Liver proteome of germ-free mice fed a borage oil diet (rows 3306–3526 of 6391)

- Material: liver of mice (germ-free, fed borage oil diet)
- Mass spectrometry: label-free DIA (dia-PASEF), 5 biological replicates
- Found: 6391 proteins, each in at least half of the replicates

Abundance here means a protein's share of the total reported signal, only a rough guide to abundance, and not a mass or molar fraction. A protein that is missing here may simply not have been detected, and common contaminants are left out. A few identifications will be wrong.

Znf24 (Zinc finger protein 24): 13 ppm; Srgap2 (SLIT-ROBO Rho GTPase-activating protein 2): 13 ppm; Hp1bp3 (Heterochromatin protein 1-binding protein 3): 13 ppm; Polr2d (DNA-directed RNA polymerase II subunit RPB4): 13 ppm; Ppp1r11 (E3 ubiquitin-protein ligase PPP1R11): 13 ppm; Fez2 (Fasciculation and elongation protein zeta-2): 13 ppm, found in 4 of 5; Fkbp11 (Peptidyl-prolyl cis-trans isomerase FKBP11): 13 ppm; Mon2 (Protein MON2 homolog): 13 ppm.
Bloc1s5 (Biogenesis of lysosome-related organelles complex 1 subunit 5): 13 ppm; Ang (Angiogenin): 13 ppm; Ubac1 (Ubiquitin-associated domain-containing protein 1): 13 ppm; Ccdc167 (Coiled-coil domain-containing protein 167): 13 ppm, found in 3 of 5; Capg (Macrophage-capping protein): 13 ppm; Prmt1 (Protein arginine N-methyltransferase 1): 13 ppm; Eml4 (Echinoderm microtubule-associated protein-like 4): 13 ppm; Parp4 (Protein mono-ADP-ribosyltransferase PARP4): 13 ppm.
Aaas (Aladin): 13 ppm; Meak7 (MTOR-associated protein MEAK7): 13 ppm; Lbr (Delta(14)-sterol reductase LBR): 13 ppm; Prpf3 (U4/U6 small nuclear ribonucleoprotein Prp3): 13 ppm; Abi3 (ABI gene family member 3): 13 ppm; C1rl (Complement C1r subcomponent-like protein): 13 ppm; Top1mt (DNA topoisomerase I, mitochondrial): 13 ppm; Ecsit (Evolutionarily conserved signaling intermediate in Toll pathway, mitochondrial): 13 ppm.
Guf1 (Translation factor Guf1, mitochondrial): 13 ppm; Plod1 (Procollagen-lysine,2-oxoglutarate 5-dioxygenase 1): 13 ppm; Dido1 (Death-inducer obliterator 1): 13 ppm; Ube2j1 (Ubiquitin-conjugating enzyme E2 J1): 13 ppm; Ythdf3 (YTH domain-containing family protein 3): 13 ppm; Dynlt3 (Dynein light chain Tctex-type 3): 13 ppm; Fabp7 (Fatty acid-binding protein, brain): 13 ppm; Pih1d1 (PIH1 domain-containing protein 1): 13 ppm.
Hectd1 (E3 ubiquitin-protein ligase HECTD1): 13 ppm; Fermt3 (Fermitin family homolog 3): 13 ppm; Mrpl2 (Large ribosomal subunit protein uL2m): 13 ppm; Ylpm1 (YLP motif-containing protein 1): 13 ppm; Nup37 (Nucleoporin Nup37): 13 ppm; Ppp1r14a (Protein phosphatase 1 regulatory subunit 14A): 13 ppm; Hs1bp3 (HCLS1-binding protein 3): 13 ppm; Irgm1 (Immunity-related GTPase family M protein 1): 13 ppm.
Scyl1 (N-terminal kinase-like protein): 13 ppm; Supt16h (FACT complex subunit SPT16): 13 ppm; Bola3 (BolA-like protein 3): 13 ppm; Fkbp9 (Peptidyl-prolyl cis-trans isomerase FKBP9): 13 ppm; Csnk2a2 (Casein kinase II subunit alpha'): 13 ppm; Sts (Steryl-sulfatase): 13 ppm; Gprin3 (G protein-regulated inducer of neurite outgrowth 3): 13 ppm; Parvb (Beta-parvin): 13 ppm.
Sumf1 (Formylglycine-generating enzyme): 13 ppm; Stom (Stomatin): 13 ppm; Elp4 (Elongator complex protein 4): 13 ppm; Errfi1 (ERBB receptor feedback inhibitor 1): 13 ppm; Man2b2 (Epididymis-specific alpha-mannosidase): 13 ppm; Polr2a (DNA-directed RNA polymerase II subunit RPB1): 13 ppm; Adprm (Manganese-dependent ADP-ribose/CDP-alcohol diphosphatase): 13 ppm; Rnmt (mRNA cap guanine-N(7) methyltransferase): 13 ppm.
Sat2 (Thialysine N-epsilon-acetyltransferase): 13 ppm; Pard3 (Partitioning defective 3 homolog): 13 ppm; Aspn (Asporin): 13 ppm; Cpsf3 (Cleavage and polyadenylation specificity factor subunit 3): 13 ppm; Fbxo22 (F-box only protein 22): 13 ppm; Snrpa1 (U2 small nuclear ribonucleoprotein A'): 13 ppm; Coq8b (Atypical kinase COQ8B, mitochondrial): 13 ppm; Lpl (Lipoprotein lipase): 13 ppm.
Itprid2 (Protein ITPRID2): 13 ppm; Ddx47 (Probable ATP-dependent RNA helicase DDX47): 13 ppm; Acot11 (Acyl-coenzyme A thioesterase 11): 13 ppm; Ppm1m (Protein phosphatase 1M): 13 ppm; Pald1 (Paladin): 13 ppm; Nck1 (SH2/SH3 adapter protein Nck1): 13 ppm; Marchf5 (E3 ubiquitin-protein ligase MARCHF5): 13 ppm; Emd (Emerin): 13 ppm.
Sptb (Spectrin beta chain, erythrocytic): 13 ppm; Polg2 (DNA polymerase subunit gamma-2): 13 ppm; Trmt5 (tRNA (guanine(37)-N(1))-methyltransferase): 13 ppm; Ptk2b (Protein-tyrosine kinase 2-beta): 13 ppm; Wdr83 (WD repeat domain-containing protein 83): 13 ppm; Etfrf1 (Electron transfer flavoprotein regulatory factor 1): 12 ppm; Nde1 (Nuclear distribution protein nudE homolog 1): 12 ppm; Prg4 (Proteoglycan 4): 12 ppm.
Ccdc6 (Coiled-coil domain-containing protein 6): 12 ppm; Itsn1 (Intersectin-1): 12 ppm; Exoc7 (Exocyst complex component 7): 12 ppm; Timm21 (Mitochondrial import inner membrane translocase subunit Tim21): 12 ppm; Gmpr (GMP reductase 1): 12 ppm; Nol6 (Nucleolar protein 6): 12 ppm, found in 4 of 5; Arrb2 (Beta-arrestin-2): 12 ppm; Dpy30 (Protein dpy-30 homolog): 12 ppm.
Asb13 (Ankyrin repeat and SOCS box protein 13): 12 ppm; Psmg4 (Proteasome assembly chaperone 4): 12 ppm; Emg1 (Ribosomal RNA small subunit methyltransferase NEP1): 12 ppm; Pnkd (Probable thioesterase PNKD): 12 ppm; Q80WR5 (UPF0688 protein C1orf174 homolog): 12 ppm; Phlda1 (Pleckstrin homology-like domain family A member 1): 12 ppm; Aifm2 (Ferroptosis suppressor protein 1): 12 ppm; Rbm26 (RNA-binding protein 26): 12 ppm.
Smchd1 (Structural maintenance of chromosomes flexible hinge domain-containing protein 1): 12 ppm; Ppp4r3a (Serine/threonine-protein phosphatase 4 regulatory subunit 3A): 12 ppm; Cog5 (Conserved oligomeric Golgi complex subunit 5): 12 ppm; Alg5 (Dolichyl-phosphate beta-glucosyltransferase): 12 ppm; Ccdc90b (Coiled-coil domain-containing protein 90B, mitochondrial): 12 ppm; Smarca5 (SWI/SNF-related matrix-associated actin-dependent regulator of chromatin subfamily A member 5): 12 ppm; Rab4a (Ras-related protein Rab-4A): 12 ppm; Cdk6 (Cyclin-dependent kinase 6): 12 ppm.
Asah2 (Neutral ceramidase): 12 ppm; Tbl3 (Transducin beta-like protein 3): 12 ppm; Ctps2 (CTP synthase 2): 12 ppm; Bacc1 (BPTF-associated chromatin complex component 1): 12 ppm; Smpd1 (Sphingomyelin phosphodiesterase): 12 ppm; Ring1 (E3 ubiquitin-protein ligase RING1): 12 ppm; Nr2f2 (COUP transcription factor 2): 12 ppm; Cetn2 (Centrin-2): 12 ppm.
Psmg2 (Proteasome assembly chaperone 2): 12 ppm; Tcof1 (Treacle protein): 12 ppm; Art4 (Ecto-ADP-ribosyltransferase 4): 12 ppm; Rbm10 (RNA-binding protein 10): 12 ppm; Itga5 (Integrin alpha-5): 12 ppm; Col6a5 (Collagen alpha-5(VI) chain): 12 ppm; Anks4b (Ankyrin repeat and SAM domain-containing protein 4B): 12 ppm; Slc25a17 (Peroxisomal membrane protein PMP34): 12 ppm.
Atp13a1 (Endoplasmic reticulum transmembrane helix translocase): 12 ppm; Tns2 (Tensin-2): 12 ppm; Exosc2 (Exosome complex component RRP4): 12 ppm; Cog4 (Conserved oligomeric Golgi complex subunit 4): 12 ppm; Ptprk (Receptor-type tyrosine-protein phosphatase kappa): 12 ppm; Cybb (NADPH oxidase 2): 12 ppm; Kras (GTPase KRas): 12 ppm; Arl2 (ADP-ribosylation factor-like protein 2): 12 ppm.
Glrx2 (Glutaredoxin-2, mitochondrial): 12 ppm; Zc3h18 (Zinc finger CCCH domain-containing protein 18): 12 ppm; Heatr3 (HEAT repeat-containing protein 3): 12 ppm; Ptp4a2 (Protein tyrosine phosphatase type IVA 2): 12 ppm; Rilp (Rab-interacting lysosomal protein): 12 ppm; Aldoc (Fructose-bisphosphate aldolase C): 12 ppm; Abitram (Protein Abitram): 12 ppm; Arfgef1 (Brefeldin A-inhibited guanine nucleotide-exchange protein 1): 12 ppm.
Srxn1 (Sulfiredoxin-1): 12 ppm; Ddhd2 (Triacylglycerol hydrolase DDHD2): 12 ppm; Chac2 (Putative glutathione-specific gamma-glutamylcyclotransferase 2): 12 ppm; Elp3 (Elongator complex protein 3): 12 ppm; Bag5 (BAG family molecular chaperone regulator 5): 12 ppm; Ppp1r21 (Protein phosphatase 1 regulatory subunit 21): 12 ppm; Pik3r4 (Phosphoinositide 3-kinase regulatory subunit 4): 12 ppm; Cnot9 (CCR4-NOT transcription complex subunit 9): 12 ppm.
Surf6 (Surfeit locus protein 6): 12 ppm; Toe1 (Target of EGR1 protein 1): 12 ppm; Rab35 (Ras-related protein Rab-35): 12 ppm; Idi1 (Isopentenyl-diphosphate Delta-isomerase 1): 12 ppm; Serpine2 (Glia-derived nexin): 12 ppm; Mbd3 (Methyl-CpG-binding domain protein 3): 12 ppm; Hras (GTPase HRas): 12 ppm; Mrto4 (mRNA turnover protein 4 homolog): 12 ppm.
Sult1c2 (Sulfotransferase 1C2): 12 ppm; Lurap1l (Leucine rich adaptor protein 1-like): 12 ppm; Nfix (Nuclear factor 1 X-type): 12 ppm; Rras (Ras-related protein R-Ras): 12 ppm; Nadk (NAD kinase): 12 ppm; Gtf2e1 (General transcription factor IIE subunit 1): 12 ppm; Zfand6 (AN1-type zinc finger protein 6): 12 ppm; Rbms2 (RNA-binding motif, single-stranded-interacting protein 2): 12 ppm.
Prg2 (Bone marrow proteoglycan): 12 ppm; Csrp2 (Cysteine and glycine-rich protein 2): 12 ppm; Fmnl2 (Formin-like protein 2): 12 ppm; Mtrfr (Mitochondrial translation release factor in rescue): 12 ppm; Mndal (Myeloid cell nuclear differentiation antigen-like protein): 12 ppm; Hnf1a (Hepatocyte nuclear factor 1-alpha): 12 ppm; Stk25 (Serine/threonine-protein kinase 25): 12 ppm; Ddx6 (Probable ATP-dependent RNA helicase DDX6): 12 ppm.
Pcnp (PEST proteolytic signal-containing nuclear protein): 12 ppm; Ccdc91 (Coiled-coil domain-containing protein 91): 12 ppm; Strn4 (Striatin-4): 12 ppm; Rrp12 (RRP12-like protein): 12 ppm; Gtf2e2 (General transcription factor IIE subunit 2): 12 ppm; Hopx (Homeodomain-only protein): 12 ppm; Slc7a6os (Probable RNA polymerase II nuclear localization protein SLC7A6OS): 12 ppm; Pars2 (Probable proline--tRNA ligase, mitochondrial): 12 ppm.
Mtnd1 (NADH-ubiquinone oxidoreductase chain 1): 12 ppm; Sart1 (U4/U6.U5 tri-snRNP-associated protein 1): 12 ppm; Cdkn1b (Cyclin-dependent kinase inhibitor 1B): 12 ppm; Smad1 (Mothers against decapentaplegic homolog 1): 12 ppm; Dlg3 (Disks large homolog 3): 12 ppm; Cxadr (Coxsackievirus and adenovirus receptor homolog): 12 ppm; Apof (Apolipoprotein F): 12 ppm; Isy1 (Pre-mRNA-splicing factor ISY1 homolog): 12 ppm.
Lipe (Hormone-sensitive lipase): 12 ppm; Kri1 (Protein KRI1 homolog): 12 ppm; Ptk2 (Focal adhesion kinase 1): 12 ppm; Thyn1 (Thymocyte nuclear protein 1): 12 ppm; Pyroxd1 (Pyridine nucleotide-disulfide oxidoreductase domain-containing protein 1): 12 ppm; Q99KU6 (Bombesin receptor-activated protein C6orf89 homolog): 12 ppm; Lyst (Lysosomal-trafficking regulator): 12 ppm; Abca8b (ABC-type organic anion transporter ABCA8B): 12 ppm.
Rhot2 (Mitochondrial Rho GTPase 2): 12 ppm; Ttc7b (Tetratricopeptide repeat protein 7B): 12 ppm; Mapre3 (Microtubule-associated protein RP/EB family member 3): 12 ppm; Phka2 (Phosphorylase b kinase regulatory subunit alpha, liver isoform): 12 ppm; Mettl13 (eEF1A lysine and N-terminal methyltransferase): 12 ppm; Cds2 (Phosphatidate cytidylyltransferase 2): 12 ppm; Gak (Cyclin-G-associated kinase): 12 ppm; Anks1a (Ankyrin repeat and SAM domain-containing protein 1A): 12 ppm.
Msh2 (DNA mismatch repair protein Msh2): 12 ppm; Ptpn23 (Tyrosine-protein phosphatase non-receptor type 23): 12 ppm; Cd2bp2 (CD2 antigen cytoplasmic tail-binding protein 2): 12 ppm; Fnbp1l (Formin-binding protein 1-like): 12 ppm; Mfn2 (Mitofusin-2): 12 ppm; Mob1b/Mob1a (MOB kinase activator 1B): 12 ppm; Ubqln2 (Ubiquilin-2): 12 ppm; Kpna2 (Importin subunit alpha-1): 12 ppm.
Kdm1a (Lysine-specific histone demethylase 1A): 12 ppm; Itpr2 (Inositol 1,4,5-trisphosphate-gated calcium channel ITPR2): 12 ppm; Tspan9 (Tetraspanin-9): 12 ppm; Rrm1 (Ribonucleoside-diphosphate reductase large subunit): 12 ppm; Dctn6 (Dynactin subunit 6): 12 ppm; Casp1 (Caspase-1): 12 ppm; Rxra (Retinoic acid receptor RXR-alpha): 12 ppm; Enoph1 (Enolase-phosphatase E1): 12 ppm.
Yap1 (Transcriptional coactivator YAP1): 12 ppm; Met (Hepatocyte growth factor receptor): 12 ppm; Slc39a11 (Zinc transporter ZIP11): 12 ppm, found in 4 of 5; Dpf2 (Zinc finger protein ubi-d4): 12 ppm; Raf1 (RAF proto-oncogene serine/threonine-protein kinase): 12 ppm.